Cuticular protein 47Ea (Cpr47Ea), Drosophila melanogaster

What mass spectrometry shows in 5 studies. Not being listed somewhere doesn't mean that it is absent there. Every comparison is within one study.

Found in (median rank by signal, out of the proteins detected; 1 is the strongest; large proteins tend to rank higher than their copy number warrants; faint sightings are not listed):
- female reproductive tract	#91 of 1700 (1 study)
- head	#330 of 5300 (3 studies, 310 to 980)
- whole body	#380 of 4900 (2 studies, 370 to 400)